== Rhodotorula toruloides RHTO_01695 (Adenosylhomocysteinase) ==

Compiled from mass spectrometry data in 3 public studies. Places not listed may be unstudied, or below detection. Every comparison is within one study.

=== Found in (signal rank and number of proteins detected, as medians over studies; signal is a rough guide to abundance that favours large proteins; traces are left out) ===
- cultured cells	rank 33 of 2800 (3 studies, 12 to 110)

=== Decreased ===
- Rhodotorula toruloides CBS 14 cells grown in batch bioreactor cultures under nitrogen limitation | xylose vs glucose as sole carbon source | 1.7× (n=3)
- Rhodotorula toruloides cells grown on xylose in batch bioreactors | 120 h stationary phase vs 48 h exponential phase | 3.1× (n=3)
- Rhodotorula toruloides cells grown on xylose in batch bioreactors | 168 h late stationary phase vs 48 h exponential phase | 3.3× (n=3)